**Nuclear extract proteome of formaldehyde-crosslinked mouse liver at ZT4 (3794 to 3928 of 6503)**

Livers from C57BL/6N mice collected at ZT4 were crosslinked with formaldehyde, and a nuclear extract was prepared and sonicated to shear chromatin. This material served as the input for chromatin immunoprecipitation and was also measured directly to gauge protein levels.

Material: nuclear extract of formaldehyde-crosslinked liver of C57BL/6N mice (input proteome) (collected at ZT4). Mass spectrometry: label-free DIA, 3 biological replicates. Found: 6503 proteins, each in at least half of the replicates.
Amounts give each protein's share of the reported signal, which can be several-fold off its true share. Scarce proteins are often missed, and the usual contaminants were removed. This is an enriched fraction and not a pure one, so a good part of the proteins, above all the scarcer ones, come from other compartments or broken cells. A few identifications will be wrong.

| Rank | Gene name | Accession | Protein name | Share (ppm) | Seen in | Usual location |
| --- | --- | --- | --- | --- | --- | --- |
| 3794 | Dnajb2 | Q9QYI5 | DnaJ homolog subfamily B member 2 | 15 | 3/3 | cytoplasm and nucleus |
| 3795 | Eif1a | Q60872 | Eukaryotic translation initiation factor 1A | 15 | 3/3 | cytoplasm |
| 3796 | Vezf1 | Q5SXC4 | Vascular endothelial zinc finger 1 | 15 | 3/3 |  |
| 3797 | Bod1 | Q5SQY2 | Biorientation of chromosomes in cell division protein 1 | 15 | 3/3 | cytoplasm and cytoskeleton |
| 3798 | Uprt | B1AVZ0 | Uracil phosphoribosyltransferase homolog | 15 | 3/3 | cytoplasm and nucleus |
| 3799 | Drg2 | Q9QXB9 | Developmentally-regulated GTP-binding protein 2 | 15 | 3/3 | nucleus and cytoplasm |
| 3800 | Ccdc50 | Q810U5 | Coiled-coil domain-containing protein 50 | 15 | 3/3 | cytoplasm |
| 3801 | Clec3b | P43025 | Tetranectin | 15 | 3/3 | secreted |
| 3802 | Smad2 | Q62432 | Mothers against decapentaplegic homolog 2 | 14 | 3/3 | cytoplasm and nucleus |
| 3803 | Iigp1c | Q3UED7 | Interferon-gamma-inducible GTPase Ifgga2 protein | 14 | 3/3 |  |
| 3804 | Trir | Q9D735 | Telomerase RNA component interacting RNase | 14 | 3/3 |  |
| 3805 | Psmg1 | Q9JK23 | Proteasome assembly chaperone 1 | 14 | 3/3 | cytoplasm and endoplasmic reticulum |
| 3806 | Faf1 | P54731 | FAS-associated factor 1 | 14 | 3/3 | nucleus |
| 3807 | Nudt6 | Q8CH40 | Nucleoside diphosphate-linked moiety X motif 6 | 14 | 3/3 | cytoplasm and nucleus |
| 3808 | Prune1 | Q8BIW1 | Exopolyphosphatase PRUNE1 | 14 | 3/3 | cytoplasm and nucleus |
| 3809 | Zrsr2-ps1 | Q64707 | U2 small nuclear ribonucleoprotein auxiliary factor 35 kDa subunit-related protein 2-like | 14 | 3/3 | nucleus |
| 3810 | Cfhr4 | E9Q8B5 | Complement factor H-related 4 | 14 | 3/3 |  |
| 3811 | Pfdn2 | O70591 | Prefoldin subunit 2 | 14 | 3/3 | nucleus and cytoplasm |
| 3812 | Dhrs13 | Q5SS80 | Dehydrogenase/reductase SDR family member 13 | 14 | 3/3 | secreted |
| 3813 | Reep5 | Q60870 | Receptor expression-enhancing protein 5 | 14 | 3/3 | endoplasmic reticulum and sarcoplasmic reticulum membrane |
| 3814 | Scarb1 | Q61009 | Scavenger receptor class B member 1 | 14 | 3/3 | cell membrane and membrane |
| 3815 | Snapin | Q9Z266 | SNARE-associated protein Snapin | 14 | 3/3 | membrane and cytoplasm |
| 3816 | Slc38a4 | Q8R1S9 | Sodium-coupled neutral amino acid transporter 4 | 14 | 3/3 | cell membrane and cell projection |
| 3817 | Wdfy3 | Q6VNB8 | WD repeat and FYVE domain-containing protein 3 | 14 | 3/3 | nucleus and cytoplasm |
| 3818 | Tmem126a | Q9D8Y1 | Transmembrane protein 126A | 14 | 3/3 | mitochondrion |
| 3819 | Txndc9 | Q9CQ79 | Thioredoxin domain-containing protein 9 | 14 | 3/3 | cytoplasm and nucleus |
| 3820 | Thap11 | Q9JJD0 | THAP domain-containing protein 11 | 14 | 3/3 | nucleus and cytoplasm |
| 3821 | Vps18 | Q8R307 | Vacuolar protein sorting-associated protein 18 homolog | 14 | 3/3 | late endosome membrane and lysosome |
| 3822 | Coq4 | Q8BGB8 | Ubiquinone biosynthesis protein COQ4 homolog, mitochondrial | 14 | 3/3 | mitochondrion |
| 3823 | Metap1d | Q9CPW9 | Methionine aminopeptidase 1D, mitochondrial | 14 | 3/3 | mitochondrion |
| 3824 | Zhx2 | Q8C0C0 | Zinc fingers and homeoboxes protein 2 | 14 | 3/3 | nucleus |
| 3825 | Bag1 | Q60739 | BAG family molecular chaperone regulator 1 | 14 | 3/3 | nucleus and cytoplasm |
| 3826 | Nsrp1 | Q5NCR9 | Nuclear speckle splicing regulatory protein 1 | 14 | 3/3 | nucleus |
| 3827 | Klkb1 | P26262 | Plasma kallikrein | 14 | 3/3 | secreted |
| 3828 | Parvb | Q9ES46 | Beta-parvin | 14 | 3/3 | cell junction and focal adhesion |
| 3829 | Ahdc1 | Q6PAL7 | Transcription factor Gibbin | 14 | 3/3 | nucleus and chromosome |
| 3830 | Zfyve26 | Q5DU37 | Zinc finger FYVE domain-containing protein 26 | 14 | 3/3 | cytoplasm and cytoskeleton |
| 3831 | Cd36 | Q08857 | Platelet glycoprotein 4 | 14 | 3/3 | cell membrane and apical cell membrane |
| 3832 | Tsr2 | Q8C8T8 | Pre-rRNA-processing protein TSR2 homolog | 14 | 3/3 |  |
| 3833 | Mon2 | Q80TL7 | Protein MON2 homolog | 14 | 3/3 | early endosome membrane |
| 3834 | Mcu | Q3UMR5 | Calcium uniporter protein, mitochondrial | 14 | 3/3 | mitochondrion |
| 3835 | Pnpla7 | A2AJ88 | Patatin-like phospholipase domain-containing protein 7 | 14 | 3/3 | endoplasmic reticulum and lipid droplet |
| 3836 | Mapk3 | Q63844 | Mitogen-activated protein kinase 3 | 14 | 3/3 | cytoplasm and nucleus |
| 3837 | Ighg2b | P01867 | Immunoglobulin heavy constant gamma 2B | 14 | 3/3 | cell membrane and secreted |
| 3838 | Myo1e | E9Q634 | Unconventional myosin-Ie | 14 | 3/3 | cytoplasm and cell junction |
| 3839 | Ctdp1 | Q7TSG2 | RNA polymerase II subunit A C-terminal domain phosphatase | 14 | 3/3 | nucleus and cytoplasm |
| 3840 | Ranbp3 | Q9CT10 | Ran-binding protein 3 | 14 | 3/3 | cytoplasm and nucleus |
| 3841 | Aqr | Q8CFQ3 | RNA helicase aquarius | 14 | 3/3 | nucleus and nucleoplasm |
| 3842 | Ccdc25 | Q78PG9 | Coiled-coil domain-containing protein 25 | 14 | 3/3 | cell membrane and endomembrane system |
| 3843 | Fis1 | Q9CQ92 | Mitochondrial fission 1 protein | 14 | 3/3 | mitochondrion and peroxisome |
| 3844 | Lipt1 | Q8VCM4 | Lipoyl amidotransferase LIPT1, mitochondrial | 14 | 3/3 | mitochondrion |
| 3845 | Lifr | P42703 | Leukemia inhibitory factor receptor | 14 | 3/3 | cell membrane and secreted |
| 3846 | Smarca4 | Q3TKT4 | SWI/SNF-related matrix-associated actin-dependent regulator of chromatin subfamily A member 4 | 14 | 3/3 | nucleus |
| 3847 | Tnc | Q80YX1 | Tenascin | 14 | 3/3 | secreted and extracellular space |
| 3848 | Pih1d1 | Q9CQJ2 | PIH1 domain-containing protein 1 | 14 | 3/3 | nucleus |
| 3849 | Atp6v0a1 | Q9Z1G4 | V-type proton ATPase 116 kDa subunit a 1 | 14 | 3/3 | cytoplasmic vesicle and clathrin-coated vesicle membrane |
| 3850 | Ighg3 | A0A075B5P5 | Isoform of A0A1Y7VJN6, Immunoglobulin heavy constant gamma 3 | 14 | 3/3 |  |
| 3851 | Ndrg3 | Q9QYF9 | Protein NDRG3 | 14 | 3/3 |  |
| 3852 | Ints12 | Q9D168 | Integrator complex subunit 12 | 14 | 3/3 | nucleus |
| 3853 | Glb1 | P23780 | Beta-galactosidase | 14 | 3/3 | lysosome |
| 3854 | Zpr1 | Q62384 | Zinc finger protein ZPR1 | 14 | 3/3 | nucleus and cytoplasm |
| 3855 | Ppp1r2 | Q9DCL8 | Protein phosphatase inhibitor 2 | 14 | 3/3 |  |
| 3856 | Akap8l | Q9R0L7 | A-kinase anchor protein 8-like | 14 | 3/3 | nucleus and pml body |
| 3857 | Erg | P81270 | Transcriptional regulator ERG | 14 | 2/3 | nucleus and cytoplasm |
| 3858 | Ankrd46 | Q8BTZ5 | Ankyrin repeat domain-containing protein 46 | 14 | 3/3 | membrane |
| 3859 | Zranb2 | Q9R020 | Zinc finger Ran-binding domain-containing protein 2 | 14 | 3/3 | nucleus |
| 3860 | Cux1 | P53564 | Homeobox protein cut-like 1 | 14 | 3/3 | nucleus |
| 3861 | Zfp36l1 | P23950 | mRNA decay activator protein ZFP36L1 | 14 | 3/3 | nucleus and cytoplasm |
| 3862 | Rps19bp1 | Q8C6B9 | Active regulator of SIRT1 | 14 | 3/3 | nucleus and nucleolus |
| 3863 | Ip6k1 | Q6PD10 | Inositol hexakisphosphate kinase 1 | 14 | 3/3 | cytoplasm and nucleus |
| 3864 | Washc4 | Q3UMB9 | WASH complex subunit 4 | 14 | 3/3 | early endosome |
| 3865 | Ppp6c | Q9CQR6 | Serine/threonine-protein phosphatase 6 catalytic subunit | 14 | 3/3 | mitochondrion and cytoplasm |
| 3866 | Ppp1r7 | Q3UM45 | Protein phosphatase 1 regulatory subunit 7 | 14 | 3/3 | nucleus |
| 3867 | Trim33 | Q99PP7 | E3 ubiquitin-protein ligase TRIM33 | 14 | 3/3 | nucleus |
| 3868 | Baz2a | Q91YE5 | Bromodomain adjacent to zinc finger domain protein 2A | 14 | 2/3 | nucleus and nucleolus |
| 3869 | Lrrc57 | Q9D1G5 | Leucine-rich repeat-containing protein 57 | 14 | 3/3 | membrane |
| 3870 | Tprg1l | Q9DBS2 | Tumor protein p63-regulated gene 1-like protein | 14 | 3/3 | cytoplasmic vesicle and secretory vesicle |
| 3871 | Ccdc43 | Q9CR29 | Coiled-coil domain-containing protein 43 | 14 | 3/3 |  |
| 3872 | Cdhr5 | Q8VHF2 | Cadherin-related family member 5 | 14 | 2/3 | apical cell membrane and cell projection |
| 3873 | Ap3s1 | Q9DCR2 | AP-3 complex subunit sigma-1 | 14 | 3/3 | Golgi and cytoplasmic vesicle membrane |
| 3874 | Vps51 | Q3UVL4 | Vacuolar protein sorting-associated protein 51 homolog | 14 | 3/3 | Golgi and recycling endosome |
| 3875 | Bccip | Q9CWI3 | BRCA2 and CDKN1A-interacting protein | 14 | 3/3 | nucleus and cytoplasm |
| 3876 | Fgfr1op2 | Q9CRA9 | FGFR1 oncogene partner 2 homolog | 14 | 3/3 | cytoplasm |
| 3877 | Tubgcp2 | Q921G8 | Gamma-tubulin complex component 2 | 14 | 3/3 | cytoplasm and cytoskeleton |
| 3878 | Tbc1d1 | Q60949 | TBC1 domain family member 1 | 14 | 2/3 | nucleus |
| 3879 | Parl | Q5XJY4 | Presenilin-associated rhomboid-like protein, mitochondrial | 14 | 3/3 | mitochondrion and nucleus |
| 3880 | Abca8b | Q8K440 | ABC-type organic anion transporter ABCA8B | 14 | 3/3 | cell membrane and basolateral cell membrane |
| 3881 | Gas2 | P11862 | Growth arrest-specific protein 2 | 14 | 3/3 | cytoplasm and cytoskeleton |
| 3882 | Mtap | Q9CQ65 | S-methyl-5'-thioadenosine phosphorylase | 14 | 3/3 | cytoplasm and nucleus |
| 3883 | Akap9 | Q70FJ1 | A-kinase anchor protein 9 | 14 | 3/3 | Golgi and cytoplasm |
| 3884 | Asb13 | Q8VBX0 | Ankyrin repeat and SOCS box protein 13 | 14 | 3/3 |  |
| 3885 | Gdap2 | Q9DBL2 | Ganglioside-induced differentiation-associated protein 2 | 14 | 3/3 |  |
| 3886 | Zhx1 | P70121 | Zinc fingers and homeoboxes protein 1 | 14 | 3/3 | nucleus |
| 3887 | Stradb | Q8K4T3 | STE20-related kinase adapter protein beta | 14 | 3/3 | nucleus and cytoplasm |
| 3888 | Tuba8 | Q9JJZ2 | Tubulin alpha-8 chain | 14 | 3/3 | cytoplasm and cytoskeleton |
| 3889 | Gnpnat1 | Q9JK38 | Glucosamine 6-phosphate N-acetyltransferase | 14 | 3/3 | Golgi and endosome membrane |
| 3890 | Guf1 | Q8C3X4 | Translation factor Guf1, mitochondrial | 14 | 3/3 | mitochondrion |
| 3891 | Dpp9 | Q8BVG4 | Dipeptidyl peptidase 9 | 14 | 3/3 | cytoplasm and cytosol |
| 3892 | Aak1 | Q3UHJ0 | AP2-associated protein kinase 1 | 14 | 3/3 | cell membrane and membrane |
| 3893 | Mrpl51 | Q9CPY1 | Large ribosomal subunit protein mL51 | 14 | 3/3 | mitochondrion |
| 3894 | Phkb | Q7TSH2 | Phosphorylase b kinase regulatory subunit beta | 14 | 3/3 | cell membrane |
| 3895 | Prpf39 | Q8K2Z2 | Pre-mRNA-processing factor 39 | 14 | 3/3 | nucleus |
| 3896 | Paxx | Q8K0Y7 | Protein PAXX | 14 | 3/3 | nucleus and chromosome |
| 3897 | Plod3 | Q9R0E1 | Multifunctional procollagen lysine hydroxylase and glycosyltransferase LH3 | 14 | 3/3 | rough endoplasmic reticulum and endoplasmic reticulum |
| 3898 | Htt | P42859 | Huntingtin | 14 | 3/3 | cytoplasm and nucleus |
| 3899 | Gatb | Q99JT1 | Glutamyl-tRNA(Gln) amidotransferase subunit B, mitochondrial | 14 | 3/3 | mitochondrion |
| 3900 | Abcb1a | P21447 | ATP-dependent translocase ABCB1 | 14 | 3/3 | cell membrane and apical cell membrane |
| 3901 | Wars2 | Q9CYK1 | Tryptophan--tRNA ligase, mitochondrial | 14 | 3/3 | mitochondrion |
| 3902 | Diablo | Q9JIQ3 | Diablo IAP-binding mitochondrial protein | 14 | 3/3 | mitochondrion and cytoplasm |
| 3903 | Amdhd2 | Q8JZV7 | N-acetylglucosamine-6-phosphate deacetylase | 14 | 3/3 |  |
| 3904 | Eif4g3 | Q80XI3 | Eukaryotic translation initiation factor 4 gamma 3 | 14 | 3/3 |  |
| 3905 | Tm7sf2 | Q71KT5 | Delta(14)-sterol reductase TM7SF2 | 14 | 3/3 | endoplasmic reticulum and microsome membrane |
| 3906 | Ltn1 | Q6A009 | E3 ubiquitin-protein ligase listerin | 14 | 3/3 | cytoplasm and cytosol |
| 3907 | Tbc1d17 | Q8BYH7 | TBC1 domain family member 17 | 14 | 3/3 | cytoplasmic vesicle and autophagosome |
| 3908 | Trabd | Q99JY4 | TraB domain-containing protein | 14 | 3/3 |  |
| 3909 | Rabgef1 | Q9JM13 | Rab5 GDP/GTP exchange factor | 14 | 3/3 | cytoplasm and early endosome |
| 3910 | Hectd3 | Q3U487 | E3 ubiquitin-protein ligase HECTD3 | 14 | 3/3 | cytoplasm and perinuclear region |
| 3911 | Cad | B2RQC6 | Multifunctional protein CAD | 14 | 3/3 | cytoplasm and nucleus |
| 3912 | Cyp20a1 | Q8BKE6 | Cytochrome P450 20A1 | 14 | 3/3 | membrane |
| 3913 | Gaa | P70699 | Lysosomal alpha-glucosidase | 14 | 3/3 | lysosome |
| 3914 | Sh2b1 | Q91ZM2 | SH2B adapter protein 1 | 14 | 3/3 | cytoplasm and membrane |
| 3915 | Ptdss1 | Q99LH2 | Phosphatidylserine synthase 1 | 14 | 3/3 | endoplasmic reticulum |
| 3916 | Atp2a3 | Q64518 | Sarcoplasmic/endoplasmic reticulum calcium ATPase 3 | 14 | 2/3 | endoplasmic reticulum and sarcoplasmic reticulum membrane |
| 3917 | Stx12 | Q9ER00 | Syntaxin-12 | 14 | 3/3 | endosome membrane and Golgi |
| 3918 | Asnsd1 | A0A494BB10 | Predicted gene, 50478 | 14 | 3/3 |  |
| 3919 | Rnf214 | Q8BFU3 | RING finger protein 214 | 14 | 3/3 |  |
| 3920 | Atxn10 | P28658 | Ataxin-10 | 14 | 3/3 | cytoplasm and perinuclear region |
| 3921 | Rnf113a2 | Q14B01 | Ring finger protein 113A2 | 14 | 3/3 |  |
| 3922 | Ngly1 | Q9JI78 | Peptide-N(4)-(N-acetyl-beta-glucosaminyl)asparagine amidase | 14 | 3/3 | cytoplasm |
| 3923 | Usp32 | F8VPZ3 | Ubiquitin carboxyl-terminal hydrolase 32 | 14 | 3/3 | Golgi |
| 3924 | Gusb | P12265 | Beta-glucuronidase | 14 | 3/3 | lysosome and endoplasmic reticulum |
| 3925 | Pxmp4 | Q9JJW0 | Peroxisomal membrane protein 4 | 14 | 3/3 | peroxisome |
| 3926 | Trmu | Q9DAT5 | Mitochondrial tRNA-specific 2-thiouridylase 1 | 14 | 3/3 | mitochondrion |
| 3927 | Tgfbrap1 | Q3UR70 | Transforming growth factor-beta receptor-associated protein 1 | 14 | 3/3 | cytoplasm and early endosome |
| 3928 | Znf219 | Q6IQX8 | Zinc finger protein 219 | 14 | 3/3 | nucleus |